Os03g0639700 (Os03g0639700 protein), Oryza sativa

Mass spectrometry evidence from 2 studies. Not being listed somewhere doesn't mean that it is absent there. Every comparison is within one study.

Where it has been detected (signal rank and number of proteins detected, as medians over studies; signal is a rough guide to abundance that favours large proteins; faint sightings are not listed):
* leaf; rank 3600 of 7700 (2 studies, 2800 to 4500)
* seed; rank 3900 of 6000 (1 study)

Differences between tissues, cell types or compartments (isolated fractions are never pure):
* Oryza sativa | seed vs leaf | 2-fold lower (n=3)